**Rattus norvegicus St3gal3 CMP-N-acetylneuraminate-beta-1,4-galactoside alpha-2,3-sialyltransferase**

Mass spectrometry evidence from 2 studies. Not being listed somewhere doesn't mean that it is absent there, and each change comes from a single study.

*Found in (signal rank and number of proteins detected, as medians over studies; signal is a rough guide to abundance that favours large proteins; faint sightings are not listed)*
INS-1E cells [rank 5200 of 10000 (1 study)]

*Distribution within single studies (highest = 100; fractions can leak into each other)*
fractions of INS-1E cells: membranes 100, whole 50, nucleus 31

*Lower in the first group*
7-day myotubes vs undifferentiated myoblasts [membrane-enriched fraction of rat L6 myoblast cell line differentiated into myotubes]: 1.5× (n=3)

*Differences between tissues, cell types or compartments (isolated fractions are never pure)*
membrane fraction vs total lysate [Rattus norvegicus INS-1E cells]: 1.6× higher (n=3)
nucleus vs total lysate [Rattus norvegicus INS-1E cells]: 1.6× lower (n=3)